# Caenorhabditis elegans vps-25 Related to yeast Vacuolar Protein Sorting factor [Q9U354]

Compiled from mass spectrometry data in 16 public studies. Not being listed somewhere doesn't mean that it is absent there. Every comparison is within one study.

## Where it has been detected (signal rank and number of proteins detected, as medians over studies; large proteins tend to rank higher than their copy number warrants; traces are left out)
* dauer larva: rank 1200 of 3100 (1 study)
* larva: rank 1400 of 3300 (1 study)
* young adult: rank 1800 of 4900 (1 study)
* whole animal: rank 1800 of 4300 (3 studies, 1400 to 3400)
* whole organism: rank 2500 of 3800 (5 studies, 2200 to 3400)
* whole body: rank 3100 of 5100 (3 studies, 2800 to 3300)

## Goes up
* single whole adult Caenorhabditis elegans worms | adult day 10 vs adult day 5 | 1.5× (n=10)
* whole Caenorhabditis elegans worms | ufd-3 mutant vs wild type | 1.6× (n=3)
* whole adult C. elegans worms | day 5 vs day 1 of adulthood, wild type | 1.6× (n=4)
* whole adult C. elegans worms | day 15 vs day 1 of adulthood, wild type | 2.4× (n=4)

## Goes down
* insoluble fraction of lysate from non-synchronized hsp-17 deletion Caenorhabditis elegans heated at 37 °C | added Sip1 vs no added chaperone | 1.6× (n=4)

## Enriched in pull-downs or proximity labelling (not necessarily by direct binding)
* anti-GFP immunoprecipitates from Caenorhabditis elegans animals | ENDU-2::EGFP pull-down vs control pull-down | quantified only in ENDU-2 IP (n=2)